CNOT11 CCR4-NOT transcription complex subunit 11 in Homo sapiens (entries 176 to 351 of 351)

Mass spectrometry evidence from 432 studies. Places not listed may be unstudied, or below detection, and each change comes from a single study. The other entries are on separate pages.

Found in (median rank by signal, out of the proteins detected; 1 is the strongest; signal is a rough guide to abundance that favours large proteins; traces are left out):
Caco-2 cells; no. 3900 of 6800 (3 studies, 3000 to 4600)
iPSC-derived cardiomyocytes; no. 3800 of 6500 (3 studies, 3700 to 4300)
DLD-1 cells; no. 4200 of 7800 (4 studies, 2700 to 4800)
LNCaP cells; no. 3800 of 6400 (2 studies, 2700 to 4900)
Calu-3 cells (Homo sapiens with Severe acute respiratory syndrome coronavirus 2); no. 4100 of 7400 (3 studies, 2700 to 4300)
Mono-Mac-6 cells; no. 3700 of 6000 (1 study)
neural progenitor cells; no. 3800 of 6500 (2 studies, 3600 to 4000)
pancreatic cancer cells; no. 4000 of 7000 (2 studies, 3400 to 4600)
MDA-MB-468 cells; no. 4500 of 8800 (2 studies, 4200 to 4700)
iPSC-derived neural cells; no. 4300 of 8300 (1 study)
peripheral blood mononuclear cells; no. 3700 of 5900 (2 studies, 3200 to 4200)
22Rv1 cells; no. 3400 of 5200 (5 studies, 2700 to 4600)
skin organoid epidermis; no. 4000 of 7100 (1 study)
iPSC-derived midbrain progenitor cells; no. 3900 of 6700 (1 study)
MOLM-13 cells; no. 4200 of 7600 (2 studies, 3900 to 4400)
PL-21 cells; no. 3600 of 5700 (1 study)
SUM159PT cells; no. 3800 of 6400 (3 studies, 3500 to 3900)
jejunal enterocytes; no. 3800 of 6200 (1 study)
LS1034 cells; no. 4300 of 7900 (1 study)
Huh1 cells; no. 3700 of 5900 (2 studies, 2500 to 4900)
ovarian clear cell carcinoma cells; no. 3800 of 6100 (1 study)
MM6 cells; no. 3700 of 5900 (1 study)
CD34+ hematopoietic stem/progenitor cells; no. 4000 of 7000 (1 study)
U-87 MG cells; no. 4300 of 7900 (2 studies, 3800 to 4900)
induced neurons; no. 4500 of 8700 (2 studies, 4300 to 4800)
cardiac organoids; no. 3900 of 6600 (1 study)
trophectoderm-like cells; no. 4500 of 8600 (1 study)
brain organoids (Homo sapiens with Oropouche virus); no. 3500 of 5200 (1 study)
U1 cells (Homo sapiens with Human immunodeficiency virus 1); no. 3900 of 6400 (1 study)
lentoid bodies; no. 4600 of 8700 (1 study)
NCI-H2030 cells; no. 3700 of 5600 (2 studies, 3200 to 4200)
neurons; no. 3700 of 5800 (1 study)
JeKo-1 cells; no. 3700 of 5500 (1 study)
LS174T cells; no. 3800 of 6000 (1 study)
iPSC-derived neuronal cells; no. 4300 of 7600 (1 study)
H460 cells; no. 4000 of 6500 (1 study)
SKM-1 cells; no. 3800 of 6000 (1 study)
MCF-7 cells; no. 4400 of 7800 (7 studies, 3300 to 5200)
gastric cancer cell lines; no. 4300 of 7500 (1 study)
AML blasts; no. 3800 of 5800 (2 studies, 3500 to 4000)
memory T cells; no. 3700 of 5500 (1 study)
A549 cells (Homo sapiens with Influenza B virus); no. 3600 of 5300 (1 study)
SNU-C5 cells (Homo sapiens with Escherichia coli); no. 4800 of 9100 (1 study)
Panc 10.05 cells; no. 3700 of 5500 (1 study)
MCF10A cells; no. 4300 of 7300 (4 studies, 3800 to 4900)
MDA-MB-231 cells; no. 4100 of 6600 (9 studies, middle half 3500 to 5400)
double-positive cells; no. 3800 of 5800 (1 study)
AC16 cells; no. 4100 of 6500 (2 studies, 3900 to 4200)
colon cancer cells; no. 4000 of 6100 (1 study)
WM239A cells; no. 4300 of 7200 (1 study)
GSC456 glioblastoma stem cells; no. 4200 of 7000 (1 study)
SNU-C5 cells; no. 4500 of 8000 (1 study)
SNU-423 cells; no. 4100 of 6600 (1 study)
H441 cells; no. 4500 of 7700 (2 studies, 4000 to 5000)
SK-N-BE(2) cells; no. 4200 of 6800 (2 studies, 4100 to 4300)
pancreatic neuroendocrine neoplasm; no. 4300 of 7000 (1 study)
bone marrow mesenchymal stromal cells; no. 3900 of 5800 (1 study)
colon organoids; no. 4400 of 7500 (1 study)
TEX cells; no. 4200 of 6800 (1 study)
BE(2)-C cells; no. 4400 of 7400 (1 study)
hESC-derived organoids; no. 4400 of 7200 (1 study)
MIA PaCa-2 cells; no. 4000 of 6100 (5 studies, 2300 to 4600)
colorectal cancer organoids; no. 4100 of 6300 (2 studies, 3800 to 4400)
cervical squamous cell carcinoma cells; no. 4100 of 6300 (1 study)
EGI-1 cells; no. 3900 of 5800 (1 study)
tumor pericytes; no. 3900 of 5600 (1 study)
endothelial colony forming cells; no. 4800 of 8300 (1 study)
GAMG cells; no. 4500 of 7400 (1 study)
SK-MEL-147 cells; no. 4700 of 8000 (1 study)
intestinal organoid monolayers (Homo sapiens with microbial community); no. 4200 of 6300 (1 study)
A431 cells; no. 4700 of 7900 (1 study)
HaCaT cells (Homo sapiens with Human alphaherpesvirus 1); no. 4000 of 5800 (1 study)
microglia; no. 4500 of 7200 (1 study)
AsPC-1 cells; no. 4300 of 6700 (1 study)
1BR3-hTERT cells; no. 4600 of 7400 (1 study)
KBM-7 cells; no. 4600 of 7500 (1 study)
giant cell tumor of bone cells; no. 4500 of 7000 (1 study)
synovial fibroblasts; no. 4100 of 6000 (1 study)
HFFF-TERT fibroblasts (Homo sapiens with Human betaherpesvirus 5); no. 4700 of 7800 (1 study)
SK-MEL-2 cells; no. 4400 of 6600 (1 study)
AML cells; no. 4200 of 6000 (1 study)
LX-2 cells; no. 4600 of 7300 (2 studies, 4500 to 4700)
QBI-293 cells; no. 4500 of 7000 (1 study)
iPSC-derived microglia; no. 4400 of 6500 (1 study)
SK-MEL-28 cells; no. 5700 of 11000 (1 study)
NCI-H660 cells; no. 5300 of 9500 (1 study)
urothelial cells; no. 4800 of 7500 (1 study)
BLM cells; no. 4800 of 7700 (1 study)
mammary xenograft tumor (Homo sapiens with Mus musculus); no. 5000 of 8100 (1 study)
urothelial cells (Homo sapiens with BK polyomavirus); no. 4800 of 7500 (1 study)
SW1990 cells; no. 4600 of 7000 (1 study)
placenta barrier model; no. 4600 of 7000 (1 study)
BT-549 cells; no. 4800 of 7500 (1 study)
cancer-associated fibroblasts; no. 4400 of 6400 (1 study)
mesangial cells; no. 4600 of 6800 (1 study)
HFFF-TERT fibroblasts (Homo sapiens with human cytomegalovirus); no. 4800 of 7300 (1 study)
foreskin fibroblasts; no. 4800 of 7200 (1 study)
glioblastoma cells; no. 5200 of 8700 (2 studies, 5000 to 5500)
lung; no. 5600 of 9800 (2 studies)
MelJuSo cells; no. 4600 of 6700 (1 study)
osteosarcoma cells; no. 4800 of 7100 (1 study)
THP-1 macrophages (Homo sapiens with Vaccinia virus); no. 4800 of 7200 (1 study)
LNCaP AI cells; no. 4700 of 6700 (1 study)
KCNR cells; no. 5400 of 8700 (1 study)
MAST109 cells; no. 5500 of 8700 (1 study)
Mast97 cells; no. 5500 of 8700 (1 study)
iPSC-derived astrocytes (Homo sapiens with JC polyomavirus); no. 5100 of 7600 (1 study)
NCI-H1975 cells; no. 5300 of 7900 (1 study)
melanoma cells; no. 5100 of 7400 (1 study)
iPSC-derived dopaminergic neurons; no. 5600 of 8800 (1 study)
renal proximal tubular epithelial cells (Homo sapiens with BK polyomavirus); no. 5200 of 7500 (1 study)
renal proximal tubular epithelial cells; no. 5200 of 7500 (1 study)
valve interstitial cells; no. 5200 of 7600 (1 study)
prefrontal cortex; no. 5600 of 8500 (1 study)
colorectal tumor; no. 6300 of 10000 (1 study)
head and neck squamous cell carcinoma tumor; no. 6200 of 9200 (1 study)

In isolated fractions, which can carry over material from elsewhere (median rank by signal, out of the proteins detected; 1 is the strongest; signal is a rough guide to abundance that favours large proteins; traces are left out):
HEK293 cells, polysome fractions 9-10; no. 770 of 2900 (1 study)
HEK293 cells, Sarkosyl-soluble fraction; no. 1000 of 3300 (1 study)
HEK293T cells, microsomes; no. 1700 of 5600 (1 study)

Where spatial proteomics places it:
ribosome; Flp-In 293 cells, U2OS cells
nucleus; U2OS cells, SGBS adipocytes
40S ribosome; U2OS cells

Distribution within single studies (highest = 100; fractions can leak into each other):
induced pluripotent stem cells 100, embryoid bodies 99, foreskin fibroblasts 53
THP-1 cells 100, PLB-985 cells 91, HL-60 cells 85, EOL-1 cells 84, down to U-937 cells 45
COR-L24 cells 100, TT cells 56, SU.86.86 cells 51, KYSE-270 cells 45
MIA PaCa-2 cells 100, HPAC cells 90, PANC-1 cells 77, Panc 10.05 cells 52, down to SW1990 cells 33
fractions of neural stem cells: cytosol 100, whole 83, nucleus 40
fractions of HEK293T cells: whole 100, microsomes 91, REEP5-positive ER membrane vesicles 33
fractions of HEK293T cells: whole 100, microsomes 88, SEC61b-positive ER membrane vesicles 35

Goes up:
human A549-ACE2 cells; tubercidin vs DMSO, SARS-CoV-2 infected: 1.5-fold (n=4)
human acute myeloid leukaemia cells; TGS1 knockdown vs control shRNA: 1.5-fold (n=3)
primary B cells isolated from human peripheral blood and cultured; EBV infection (4 days) vs uninfected: 1.3-fold (n=3)
primary B cells isolated from human peripheral blood and cultured; EBV infection (7 days) vs uninfected: 1.4-fold (n=3)
urea-soluble insoluble fraction of human HEK293 cells transfected with huntingtin exon 1 constructs; Httex1 72Q vs Httex1 16Q: 2-fold (n=3)
human HFF-1 foreskin fibroblasts; HCMV infection (72 h) vs mock, in wild-type cells: 1.5-fold (n=4)
human induced pluripotent stem cells 201B7 vs human dermal fibroblasts HDF1388 in culture; iPSC 201B7 vs parental dermal fibroblasts: 3.3-fold (n=3)
liver tissue from patients with hepatocellular carcinoma; hepatocellular carcinoma tumor vs adjacent non-tumor tissue: 1.7-fold (n=124)
laser-microdissected cells from FFPE lymph node tissue of a patient with composite lymphoma; classical Hodgkin lymphoma cells vs germinal centre B cells: quantified only in cHL (n=4, technical repeats)
formalin-fixed paraffin-embedded pancreas tissue from people; pancreatoblastoma vs normal: 1.9-fold (n=9)
pancreatic cells differentiated in vitro from human embryonic stem cell line HUES8; day 59 duct-like organoids vs day 13 pancreatic progenitors: 1.4-fold (n=3)
human SH-SY5Y neuroblastoma cells; heterozygous USP7 knockout vs wild type, differentiated: 1.7-fold (n=3)
human SH-SY5Y neuroblastoma cells; differentiated vs undifferentiated, wild type: 1.6-fold (n=3)
human pluripotent stem cells differentiating into cerebral organoids; 4 days vs 0 min of differentiation: 1.4-fold (n=4)

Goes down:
human A375 melanoma cells; CR-1-31-B (10 nM, 36 h) vs DMSO: 1.6-fold (n=4)
primary normal human bronchial epithelial cells (NHBE) grown in culture; SARS-CoV infection vs mock, both vehicle-treated: 1.7-fold (n=6)
H9 human embryonic stem cells differentiating into induced neurons by NGN2 induction; day 10 vs day 0 of neuronal differentiation: 1.3-fold (n=2)
H9 human embryonic stem cells differentiating into induced neurons by NGN2 induction; day 12 vs day 0 of neuronal differentiation: 1.4-fold (n=2)
human induced pluripotent stem cells differentiated into keratinocytes in culture; day 17 of differentiation vs day 0: 1.5-fold (n=5)
human KOLF2.1J iPSCs differentiated into neurons in culture; day 10 of neuronal differentiation vs undifferentiated iPSCs: 2.4-fold (n=5)
human KOLF2.1J iPSCs differentiated into neurons in culture; day 14 of neuronal differentiation vs undifferentiated iPSCs: 2.1-fold (n=5)
human KOLF2.1J iPSCs differentiated into neurons in culture; day 21 of neuronal differentiation vs undifferentiated iPSCs: 4.6-fold (n=5)
human KOLF2.1J iPSCs differentiated into neurons in culture; day 28 of neuronal differentiation vs undifferentiated iPSCs: quantified only in day 0 (n=5)
human Ff-I01 iPSCs differentiated into hepatocyte-like cells in 2D culture; day 7 of differentiation vs day 0 iPSCs: 1.8-fold (n=3)
human Ff-I01 iPSCs differentiated into hepatocyte-like cells in 2D culture; day 11 of differentiation vs day 0 iPSCs: 1.5-fold (n=3)
human Ff-I01 iPSCs differentiated into hepatocyte-like cells in 2D culture; day 13 of differentiation vs day 0 iPSCs: 1.6-fold (n=3)
human Ff-I01 iPSCs differentiated into hepatocyte-like cells in 2D culture; day 17 of differentiation vs day 0 iPSCs: 2.2-fold (n=2)
human Ff-I01 iPSCs differentiated into hepatocyte-like cells in 2D culture; day 21 of differentiation vs day 0 iPSCs: 1.7-fold (n=3)
human MDA-MB-231 triple-negative breast cancer cells; cisplatin-resistant vs cisplatin-sensitive: 1.6-fold (n=3)
human PaTu-8988T pancreatic cancer cells; 5 uM brequinar (24 h) vs DMSO: 1.3-fold (n=3)
human THP-1 cells; Semliki Forest virus infection vs mock: 1.6-fold (n=4)

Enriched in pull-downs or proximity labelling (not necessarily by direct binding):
anti-FLAG pull-downs from human 293 cells transfected with FLAG-AK2 vs anti-FLAG pull-downs from human 293 cells transfected with empty vector; FLAG-AK2 pull-down vs empty vector pull-down, both SDA crosslinked in cells: 2.2-fold (n=3)
streptavidin pull-downs of biotinylated proteins from human cells with doxycycline-inducible TurboID fusions; RAF1 catalytic domain-TurboID vs GFP-TurboID, both in full medium: 2.6-fold (n=3)
streptavidin pull-downs of biotinylated proteins from human HEK293 Flp-In T-REx cells carrying BirA*-FLAG-HDLBP; BirA*-FLAG-HDLBP induced (doxycycline) vs uninduced, both with biotin: quantified only in HDLBP BioID (n=2)
streptavidin pull-downs of APEX2-labelled proteins from human HEK293 cells expressing APEX2-fused constructs; wild-type TTP-APEX2 pull-down vs GFP-APEX2 pull-down: 3.1-fold (n=3)
streptavidin pull-downs of APEX2-labelled proteins from doxycycline-induced human HEK293T cells expressing APEX2 fusion constructs; wild-type TTP-APEX2 pull-down vs GFP-APEX2 control: 2.1-fold (n=3)
streptavidin pull-downs of APEX2-labelled proteins from human HEK293T cells expressing APEX2 fusion constructs; wild-type ZFP36L1-APEX2 pull-down vs GFP-APEX2 control: 2.4-fold (n=3)
anti-FLAG/STREP affinity purifications from human HEK293T cells; FLAG-STREP-Elongin-C/MYC-Elongin-B pull-down vs FLAG-STREP empty vector pull-down: quantified only in Elongin-C bait (n=3)
streptavidin BioID pull-downs from human LX-2 hepatic stellate cells; BirA-TAZ pull-down vs BirA empty: quantified only in BirA-TAZ (n=3)
streptavidin pull-downs of biotinylated proteins from human U87-MG cells expressing doxycycline-induced MX2 constructs with TurboID; MX2-TurboID fusion vs TurboID released from MX2 (T2A control), no interferon: 2.7-fold (n=4)

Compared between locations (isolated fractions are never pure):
Homo sapiens; fibroblasts vs iPSCs: 1.9-fold lower (n=3)
Homo sapiens; foreskin fibroblasts vs HS980 embryonic stem cells: 1.5-fold lower (n=3)
human neural stem cells; nucleus vs whole cell input: 2.1-fold lower (n=4)
human neural stem cells; nucleus vs cytosol: 2.5-fold lower (n=4)
Homo sapiens; RKO cells vs iPSCs: 1.4-fold lower (n=3)

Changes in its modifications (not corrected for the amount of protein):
S37 phosphorylation (Q9UKZ1): human PANC-1 pancreatic carcinoma cells; vvDD-IL2 vaccinia virus infection vs mock: 3.8-fold higher (n=4)
S509 phosphorylation (Q9UKZ1): human PANC-1 pancreatic carcinoma cells; vvDD-IL2 vaccinia virus infection vs mock: 5.7-fold higher (n=4)